== Arabidopsis thaliana MTK, Methylthioribose kinase ==

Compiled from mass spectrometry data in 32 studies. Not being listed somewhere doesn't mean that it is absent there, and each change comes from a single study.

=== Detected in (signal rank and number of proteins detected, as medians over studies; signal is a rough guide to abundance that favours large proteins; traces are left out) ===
- cell suspension culture — no. 1300 of 4800 (1 study)
- root — no. 1900 of 6600 (5 studies, 760 to 1900)
- cultured cells — no. 1400 of 3500 (3 studies, 470 to 1800)
- seed — no. 2200 of 7800 (1 study)
- whole plant — no. 2000 of 4800 (4 studies, 1700 to 4700)
- rosette — no. 2000 of 4600 (2 studies, 790 to 3100)
- leaf epidermis (Arabidopsis thaliana with Fusarium graminearum) — no. 1700 of 3600 (1 study)
- seedling — no. 2400 of 5400 (9 studies, middle half 2200 to 3100)
- leaf epidermis — no. 2200 of 3700 (1 study)
- leaf — no. 2100 of 3300 (4 studies, 1900 to 2800)
- shoot — no. 2900 of 6000 (3 studies, 2000 to 3700)

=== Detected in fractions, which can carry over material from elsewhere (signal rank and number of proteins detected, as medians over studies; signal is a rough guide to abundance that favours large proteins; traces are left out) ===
- hypocotyl, cytosol — no. 520 of 2900 (1 study)
- seed, polysomes — no. 1100 of 5300 (1 study)
- cell suspension culture, soluble fraction — no. 1100 of 6000 (1 study)
- seed, monosomes — no. 1700 of 6300 (1 study)

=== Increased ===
- carbon starvation vs control with carbon, in Arabidopsis thaliana Col-0 plants: 1.8× (n=4)
- nitrogen starvation vs control with nitrogen, in Arabidopsis thaliana Col-0 plants: 1.7× (n=4)
- carbon starvation vs control with carbon, in atg5 knockout, in Arabidopsis thaliana plants: 1.6× (n=4)
- nitrogen starvation vs control with nitrogen, in atg5 knockout, in Arabidopsis thaliana plants: 1.8× (n=4); this study has 2 more such comparisons